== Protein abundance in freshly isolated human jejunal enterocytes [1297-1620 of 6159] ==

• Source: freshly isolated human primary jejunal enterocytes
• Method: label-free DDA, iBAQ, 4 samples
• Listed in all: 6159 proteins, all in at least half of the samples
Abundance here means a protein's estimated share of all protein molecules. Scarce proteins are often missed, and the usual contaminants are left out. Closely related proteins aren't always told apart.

rank,symbol,name,amount (ppm)
1297,FLII,Protein flightless-1 homolog,75
1298,MIX23,Protein MIX23,75
1299,CORO2A,Coronin-2A,74
1300,MPI,Mannose-6-phosphate isomerase,74
1301,SCFD1,Sec1 family domain-containing protein 1,74
1302,PYURF,"Protein preY, mitochondrial",74
1303,HAGH,"Hydroxyacylglutathione hydrolase, mitochondrial",74
1304,DHRS7B,Dehydrogenase/reductase SDR family member 7B,74
1305,USP5,Ubiquitin carboxyl-terminal hydrolase 5,74
1306,MAT2B,Methionine adenosyltransferase 2 subunit beta,74
1307,SCCPDH,Saccharopine dehydrogenase-like oxidoreductase,74
1308,ITGA6,Integrin alpha-6,74
1309,GCDH,"Glutaryl-CoA dehydrogenase, mitochondrial",73
1310,DSG2,Desmoglein-2,73
1311,H1-10,Histone H1.10,73
1312,IVD,"Isovaleryl-CoA dehydrogenase, mitochondrial",73
1313,Rhog,Rho-related GTP-binding protein RhoG,73
1314,GSTM4,Glutathione S-transferase Mu 4,73
1315,INPP1,Inositol polyphosphate 1-phosphatase,73
1316,ARHGDIB,Rho GDP-dissociation inhibitor 2,73
1317,MYO7B,Unconventional myosin-VIIb,73
1318,PSMD9,26S proteasome non-ATPase regulatory subunit 9,72
1319,F11R,Junctional adhesion molecule A,72
1320,PECR,Peroxisomal trans-2-enoyl-CoA reductase,72
1321,TAP2,Antigen peptide transporter 2,72
1322,GFUS,GDP-L-fucose synthase,72
1323,DNAJC11,DnaJ homolog subfamily C member 11,72
1324,PDK4,"[Pyruvate dehydrogenase (acetyl-transferring)] kinase isozyme 4, mitochondrial",72
1325,FAM114A1,Protein NOXP20,72
1326,PRDX4,Peroxiredoxin-4,72
1327,TBCA,Tubulin-specific chaperone A,72
1328,Eif3e,Eukaryotic translation initiation factor 3 subunit E,71
1329,UGGT1,UDP-glucose:glycoprotein glucosyltransferase 1,71
1330,MTDH,Protein LYRIC,71
1331,CPSF6,Cleavage and polyadenylation specificity factor subunit 6,71
1332,CTSS,Cathepsin S,71
1333,GLB1,Beta-galactosidase,71
1334,MRPL1,Large ribosomal subunit protein uL1m,71
1335,EIF3G,Eukaryotic translation initiation factor 3 subunit G,71
1336,TRAPPC3,Trafficking protein particle complex subunit 3,71
1337,LRRFIP1,Leucine-rich repeat flightless-interacting protein 1,71
1338,ATP5IF1,"ATPase inhibitor, mitochondrial",71
1339,ACSF3,"Malonate--CoA ligase ACSF3, mitochondrial",71
1340,PRKDC,DNA-dependent protein kinase catalytic subunit,71
1341,Srsf2,Serine/arginine-rich splicing factor 2,71
1342,LSM5,U6 snRNA-associated Sm-like protein LSm5,71
1343,PSMD2,26S proteasome non-ATPase regulatory subunit 2,71
1344,LAD1,Ladinin-1,71
1345,AP2A2,AP-2 complex subunit alpha-2,71
1346,SYS1,Protein SYS1 homolog,71
1347,ACSL1,Long-chain-fatty-acid--CoA ligase 1,70
1348,USH1C,Harmonin,70
1349,LAMP2,Lysosome-associated membrane glycoprotein 2,70
1350,CMTM6,CKLF-like MARVEL transmembrane domain-containing protein 6,70
1351,SMIM22,Small integral membrane protein 22,70
1352,TRIR,Telomerase RNA component interacting RNase,70
1353,EIF2S3/EIF2S3B,Eukaryotic translation initiation factor 2 subunit 3,70
1354,VKORC1,Vitamin K epoxide reductase complex subunit 1,70
1355,AUH,"Methylglutaconyl-CoA hydratase, mitochondrial",70
1356,TFAM,"Transcription factor A, mitochondrial",69
1357,CMPK2,"UMP-CMP kinase 2, mitochondrial",69
1358,SLC25A22,Mitochondrial glutamate carrier 1,69
1359,TRAP1,"Heat shock protein 75 kDa, mitochondrial",69
1360,ARPC5L,Actin-related protein 2/3 complex subunit 5-like protein,69
1361,PSMC3,26S proteasome regulatory subunit 6A,69
1362,CLINT1,Clathrin interactor 1,69
1363,SEPHS2,"Selenide, water dikinase 2",69
1364,RNF126,E3 ubiquitin-protein ligase RNF126,69
1365,SPINT1,Kunitz-type protease inhibitor 1,69
1366,IDNK,Probable gluconokinase,68
1367,ATAD3A,ATPase family AAA domain-containing protein 3A,68
1368,DARS1,"Aspartate--tRNA ligase, cytoplasmic",68
1369,FUBP1,Far upstream element-binding protein 1,68
1370,PUF60,Poly(U)-binding-splicing factor PUF60,68
1371,CD9,CD9 antigen,68
1372,HEBP2,Heme-binding protein 2,68
1373,NHP2,H/ACA ribonucleoprotein complex subunit 2,68
1374,CNN3,Calponin-3,68
1375,Rpl19,Large ribosomal subunit protein eL19,68
1376,DGKA,Diacylglycerol kinase alpha,68
1377,TOP1,DNA topoisomerase 1,68
1378,SNX3,Sorting nexin-3,68
1379,HNRNPUL1,Heterogeneous nuclear ribonucleoprotein U-like protein 1,68
1380,QNG1,Queuosine 5'-phosphate N-glycosylase/hydrolase,68
1381,FKBP1A,Peptidyl-prolyl cis-trans isomerase FKBP1A,67
1382,EPRS1,Bifunctional glutamate/proline--tRNA ligase,67
1383,CAB39,Calcium-binding protein 39,67
1384,CHMP4B,Charged multivesicular body protein 4b,67
1385,PCYT2,Ethanolamine-phosphate cytidylyltransferase,67
1386,PSMD1,26S proteasome non-ATPase regulatory subunit 1,67
1387,PAXX,Protein PAXX,67
1388,SPRYD4,SPRY domain-containing protein 4,67
1389,TIMM44,Mitochondrial import inner membrane translocase subunit TIM44,67
1390,Ube2i,SUMO-conjugating enzyme UBC9,66
1391,GCLC,Glutamate--cysteine ligase catalytic subunit,66
1392,TES,Testin,66
1393,RAB8B,Ras-related protein Rab-8B,66
1394,SLC35A4,SLC35A4 upstream open reading frame protein,66
1395,RTN4,Reticulon-4,66
1396,EIF3L,Eukaryotic translation initiation factor 3 subunit L,66
1397,G3BP1,Ras GTPase-activating protein-binding protein 1,66
1398,RANBP1,Ran-specific GTPase-activating protein,66
1399,MMAB,Corrinoid adenosyltransferase MMAB,66
1400,PACSIN2,Protein kinase C and casein kinase substrate in neurons protein 2,66
1401,RUVBL2,RuvB-like 2,65
1402,HP1BP3,Heterochromatin protein 1-binding protein 3,65
1403,Rab5b,Ras-related protein Rab-5B,65
1404,CIRBP,Cold-inducible RNA-binding protein,65
1405,ABI1,Abl interactor 1,65
1406,ARFGAP3,ADP-ribosylation factor GTPase-activating protein 3,65
1407,Rnps1,RNA-binding protein with serine-rich domain 1,65
1408,GOSR2,Golgi SNAP receptor complex member 2,65
1409,FBL,rRNA 2'-O-methyltransferase fibrillarin,65
1410,TMED5,Transmembrane emp24 domain-containing protein 5,65
1411,Tra2b,Transformer-2 protein homolog beta,65
1412,ENPEP,Glutamyl aminopeptidase,64
1413,ARHGAP1,Rho GTPase-activating protein 1,64
1414,FARSB,Phenylalanine--tRNA ligase beta subunit,64
1415,BCS1L,Mitochondrial chaperone BCS1,64
1416,SH3GL1,Endophilin-A2,64
1417,LAMTOR1,Ragulator complex protein LAMTOR1,64
1418,SEPTIN9,Septin-9,64
1419,RAB25,Ras-related protein Rab-25,64
1420,PBXIP1,Pre-B-cell leukemia transcription factor-interacting protein 1,64
1421,RGN,Regucalcin,64
1422,PURA,Transcriptional activator protein Pur-alpha,64
1423,PTGES2,Prostaglandin E synthase 2,64
1424,PSMD6,26S proteasome non-ATPase regulatory subunit 6,64
1425,CD7,T-cell antigen CD7,64
1426,INF2,Inverted formin-2,64
1427,DEK,Protein DEK,63
1428,MYO1E,Unconventional myosin-Ie,63
1429,PFKFB2,"6-phosphofructo-2-kinase/fructose-2,6-bisphosphatase 2",63
1430,ACBD3,Golgi resident protein GCP60,63
1431,Ap2b1,AP-2 complex subunit beta,63
1432,Rps20,Small ribosomal subunit protein uS10,63
1433,CRKL,Crk-like protein,63
1434,ARL6IP5,PRA1 family protein 3,63
1435,DDX1,ATP-dependent RNA helicase DDX1,63
1436,PTMS,Parathymosin,63
1437,TAX1BP3,Tax1-binding protein 3,63
1438,FTH1,Ferritin heavy chain,63
1439,SLC51B,Organic solute transporter subunit beta,63
1440,IARS2,"Isoleucine--tRNA ligase, mitochondrial",63
1441,HLA-F,"HLA class I histocompatibility antigen, alpha chain F",63
1442,SLC46A1,Proton-coupled folate transporter,62
1443,TARS1,"Threonine--tRNA ligase 1, cytoplasmic",62
1444,ZG16,Zymogen granule membrane protein 16,62
1445,HM13,Signal peptide peptidase,62
1446,BEST4,Bestrophin-4,62
1447,PDHX,"Pyruvate dehydrogenase protein X component, mitochondrial",62
1448,RHBDD2,Rhomboid domain-containing protein 2,62
1449,HSPA4,Heat shock 70 kDa protein 4,62
1450,CISD3,"CDGSH iron-sulfur domain-containing protein 3, mitochondrial",62
1451,PPIF,"Peptidyl-prolyl cis-trans isomerase F, mitochondrial",62
1452,STX12,Syntaxin-12,62
1453,PAFAH1B2,Platelet-activating factor acetylhydrolase IB subunit alpha2,62
1454,CSTF2,Cleavage stimulation factor subunit 2,61
1455,EIF3J,Eukaryotic translation initiation factor 3 subunit J,61
1456,DYNLT1,Dynein light chain Tctex-type 1,61
1457,SAR1A,Small COPII coat GTPase SAR1A,61
1458,MRPS2,Small ribosomal subunit protein uS2m,61
1459,SIRT3,"NAD-dependent protein deacetylase sirtuin-3, mitochondrial",61
1460,RAB4B,Ras-related protein Rab-4B,61
1461,CHMP2A,Charged multivesicular body protein 2a,61
1462,S100A4,Protein S100-A4,61
1463,LXN,Latexin,61
1464,Rbbp7,Histone-binding protein RBBP7,61
1465,BANF1,Barrier-to-autointegration factor,61
1466,RAD23A,UV excision repair protein RAD23 homolog A,61
1467,PRKAG1,5'-AMP-activated protein kinase subunit gamma-1,61
1468,Etf1,Eukaryotic peptide chain release factor subunit 1,61
1469,ABHD3,Phospholipase ABHD3,61
1470,RCN1,Reticulocalbin-1,61
1471,TMEM263,Transmembrane protein 263,60
1472,C2orf88,Small membrane A-kinase anchor protein,60
1473,TIMM50,Mitochondrial import inner membrane translocase subunit TIM50,60
1474,MOB1A,MOB kinase activator 1A,60
1475,EIF2S2,Eukaryotic translation initiation factor 2 subunit 2,60
1476,GBA3,Cytosolic beta-glucosidase,60
1477,USP14,Ubiquitin carboxyl-terminal hydrolase 14,60
1478,LZIC,Protein LZIC,60
1479,EIF3A,Eukaryotic translation initiation factor 3 subunit A,60
1480,SGPL1,Sphingosine-1-phosphate lyase 1,60
1481,TSTD1,Thiosulfate:glutathione sulfurtransferase,60
1482,SLC39A14,Metal cation symporter ZIP14,60
1483,Mat2a,S-adenosylmethionine synthase isoform type-2,60
1484,GARS1,Glycine--tRNA ligase,60
1485,EIF4H,Eukaryotic translation initiation factor 4H,60
1486,FAM234A,Protein FAM234A,59
1487,OPA1,"Dynamin-like GTPase OPA1, mitochondrial",59
1488,SSR3,Translocon-associated protein subunit gamma,59
1489,NSF,Vesicle-fusing ATPase,59
1490,CSNK1A1,Casein kinase I isoform alpha,59
1491,PON2,Serum paraoxonase/arylesterase 2,59
1492,ATP2B1,Plasma membrane calcium-transporting ATPase 1,59
1493,PCCA,"Propionyl-CoA carboxylase alpha chain, mitochondrial",59
1494,PDCD4,Programmed cell death protein 4,59
1495,CAPRIN1,Caprin-1,59
1496,DYNC1LI2,Cytoplasmic dynein 1 light intermediate chain 2,59
1497,TTLL12,Tubulin--tyrosine ligase-like protein 12,59
1498,ANKRD13A,Ankyrin repeat domain-containing protein 13A,59
1499,PSMC4,26S proteasome regulatory subunit 6B,59
1500,ELMOD2,ELMO domain-containing protein 2,59
1501,TPD52L2,Tumor protein D54,59
1502,CCAR2,Cell cycle and apoptosis regulator protein 2,58
1503,HARS1,"Histidine--tRNA ligase, cytoplasmic",58
1504,MRPL14,Large ribosomal subunit protein uL14m,58
1505,POLD4,DNA polymerase delta subunit 4,58
1506,EFTUD2,116 kDa U5 small nuclear ribonucleoprotein component,58
1507,GRPEL1,"GrpE protein homolog 1, mitochondrial",58
1508,GLA,Alpha-galactosidase A,58
1509,CYB561D2,Transmembrane reductase CYB561D2,58
1510,VAMP3,Vesicle-associated membrane protein 3,58
1511,ARHGEF16,Rho guanine nucleotide exchange factor 16,58
1512,MCCC1,"Methylcrotonoyl-CoA carboxylase subunit alpha, mitochondrial",58
1513,GBA2,Non-lysosomal glucosylceramidase,58
1514,LIN7C,Protein lin-7 homolog C,58
1515,SCARB2,Lysosome membrane protein 2,57
1516,OSBP,Oxysterol-binding protein 1,57
1517,PSMD11,26S proteasome non-ATPase regulatory subunit 11,57
1518,STX16,Syntaxin-16,57
1519,PSMD13,26S proteasome non-ATPase regulatory subunit 13,57
1520,PDK3,"[Pyruvate dehydrogenase (acetyl-transferring)] kinase isozyme 3, mitochondrial",57
1521,RABL3,Rab-like protein 3,57
1522,DPY30,Protein dpy-30 homolog,57
1523,Rbx1,E3 ubiquitin-protein ligase RBX1,57
1524,AGPAT1,1-acyl-sn-glycerol-3-phosphate acyltransferase alpha,57
1525,TMED1,Transmembrane emp24 domain-containing protein 1,57
1526,CD74,HLA class II histocompatibility antigen gamma chain,57
1527,LMO7,LIM domain only protein 7,57
1528,EIF4B,Eukaryotic translation initiation factor 4B,57
1529,SELENOS,Selenoprotein S,57
1530,MT-ND5,NADH-ubiquinone oxidoreductase chain 5,56
1531,TSN,Translin,56
1532,ABCB8,Mitochondrial potassium channel ATP-binding subunit,56
1533,SLC25A46,Mitochondrial outer membrane protein SLC25A46,56
1534,AMN,Protein amnionless,56
1535,CD151,CD151 antigen,56
1536,AARS2,"Alanine--tRNA ligase, mitochondrial",56
1537,MSN,Moesin,56
1538,DAZAP1,DAZ-associated protein 1,56
1539,PSMD3,26S proteasome non-ATPase regulatory subunit 3,56
1540,SAFB,Scaffold attachment factor B1,56
1541,SNRPA1,U2 small nuclear ribonucleoprotein A',56
1542,CHCHD3,MICOS complex subunit MIC19,56
1543,TIMM9,Mitochondrial import inner membrane translocase subunit Tim9,56
1544,SF3B3,Splicing factor 3B subunit 3,55
1545,FMO5,Flavin-containing monooxygenase 5,55
1546,GGCT,Gamma-glutamylcyclotransferase,55
1547,RAB5A,Ras-related protein Rab-5A,55
1548,DYNC1I2,Cytoplasmic dynein 1 intermediate chain 2,55
1549,SEPTIN1,Septin-1,55
1550,ACOT11,Acyl-coenzyme A thioesterase 11,55
1551,TGM2,Protein-glutamine gamma-glutamyltransferase 2,55
1552,MCEE,"Methylmalonyl-CoA epimerase, mitochondrial",55
1553,ARFIP1,Arfaptin-1,55
1554,AOC1,Diamine oxidase [copper-containing],55
1555,LAMP1,Lysosome-associated membrane glycoprotein 1,55
1556,MAGT1,Dolichyl-diphosphooligosaccharide--protein glycosyltransferase subunit MAGT1,54
1557,ATP6V1E1,V-type proton ATPase subunit E 1,54
1558,TPK1,Thiamine pyrophosphokinase 1,54
1559,VPS4B,Vacuolar protein sorting-associated protein 4B,54
1560,SRSF6,Serine/arginine-rich splicing factor 6,54
1561,SNAPIN,SNARE-associated protein Snapin,54
1562,SF3A1,Splicing factor 3A subunit 1,54
1563,HLA-DMA,"HLA class II histocompatibility antigen, DM alpha chain",54
1564,TCEA1,Transcription elongation factor A protein 1,54
1565,PTGR2,Prostaglandin reductase 2,54
1566,LRRC1,Leucine-rich repeat-containing protein 1,54
1567,WASF2,Actin-binding protein WASF2,54
1568,POF1B,Protein POF1B,54
1569,TRIM14,Tripartite motif-containing protein 14,54
1570,APOOL,MICOS complex subunit MIC27,54
1571,PDF,"Peptide deformylase, mitochondrial",54
1572,MAPK1,Mitogen-activated protein kinase 1,54
1573,VPS26A,Vacuolar protein sorting-associated protein 26A,54
1574,FAM120A,Constitutive coactivator of PPAR-gamma-like protein 1,54
1575,SEPTIN11,Septin-11,54
1576,PTER,N-acetyltaurine hydrolase,54
1577,RTCA,RNA 3'-terminal phosphate cyclase,54
1578,DCTPP1,dCTP pyrophosphatase 1,54
1579,SRP14,Signal recognition particle 14 kDa protein,53
1580,FAM3D,Protein FAM3D,53
1581,MRPL4,Large ribosomal subunit protein uL4m,53
1582,PELP1,"Proline-, glutamic acid- and leucine-rich protein 1",53
1583,MRPS6,Small ribosomal subunit protein bS6m,53
1584,ATP6V1C1,V-type proton ATPase subunit C 1,53
1585,HEXA,Beta-hexosaminidase subunit alpha,53
1586,CARHSP1,Calcium-regulated heat-stable protein 1,53
1587,PPP1R2/PPP1R2B,Protein phosphatase inhibitor 2,53
1588,FAM3B,Protein FAM3B,53
1589,ANXA1,Annexin A1,53
1590,RALB,Ras-related protein Ral-B,53
1591,Sf3b1,Splicing factor 3B subunit 1,53
1592,AP1M2,AP-1 complex subunit mu-2,53
1593,IFI30,Gamma-interferon-inducible lysosomal thiol reductase,53
1594,GSDMB,Gasdermin-B,53
1595,GALT,Galactose-1-phosphate uridylyltransferase,53
1596,VNN1,Pantetheinase,53
1597,DCTN3,Dynactin subunit 3,53
1598,FUOM,Fucose mutarotase,52
1599,ANKS4B,Ankyrin repeat and SAM domain-containing protein 4B,52
1600,TMPO,"Lamina-associated polypeptide 2, isoform alpha",52
1601,NQO1,NAD(P)H dehydrogenase [quinone] 1,52
1602,GBP1,Guanylate-binding protein 1,52
1603,NTPCR,Cancer-related nucleoside-triphosphatase,52
1604,NUDT5,ADP-sugar pyrophosphatase,52
1605,STT3B,Dolichyl-diphosphooligosaccharide--protein glycosyltransferase subunit STT3B,52
1606,GADD45GIP1,Large ribosomal subunit protein mL64,52
1607,NPTN,Neuroplastin,52
1608,SLC30A1,Proton-coupled zinc antiporter SLC30A1,52
1609,Stat3,Signal transducer and activator of transcription 3,52
1610,ACSS2,"Acetyl-coenzyme A synthetase, cytoplasmic",52
1611,VILL,Villin-like protein,51
1612,NT5C3A,Cytosolic 5'-nucleotidase 3A,51
1613,STXBP2,Syntaxin-binding protein 2,51
1614,SFT2D3,Vesicle transport protein SFT2C,51
1615,NAAA,N-acylethanolamine-hydrolyzing acid amidase,51
1616,TMEM120A,Transmembrane protein 120A,51
1617,TOM1,Target of Myb1 membrane trafficking protein,51
1618,CPOX,"Oxygen-dependent coproporphyrinogen-III oxidase, mitochondrial",51
1619,PRKACA,cAMP-dependent protein kinase catalytic subunit alpha,51
1620,FN3K,Fructosamine-3-kinase,51